Title: Drosophila melanogaster BcDNA:RE30346 Uncharacterized protein, isoform C

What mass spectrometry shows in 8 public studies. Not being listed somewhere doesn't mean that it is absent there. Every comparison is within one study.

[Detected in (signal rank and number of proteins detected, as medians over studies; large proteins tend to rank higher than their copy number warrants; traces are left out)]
* flight muscle  rank 470 of 2200 (1 study)
* testis  rank 1800 of 5700 (1 study)
* head  rank 2300 of 5300 (3 studies, 1700 to 3400)
* prepupa  rank 2600 of 6900 (1 study)

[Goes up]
* POLγ exonuclease-deficient mtDNA mutator vs tamas wild-type control — fat body of third instar Drosophila melanogaster larvae — 1.5× (n=4)

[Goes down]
* P. entomophila infection (6 h) vs uninfected — dissected guts of adult male Drosophila melanogaster — 1.8× (n=5)
* P. entomophila infection (16 h) vs uninfected — dissected guts of adult male Drosophila melanogaster — 1.7× (n=5)
* P. entomophila infection (16 h) vs uninfected — dissected guts of adult female Drosophila melanogaster — 2.3× (n=5)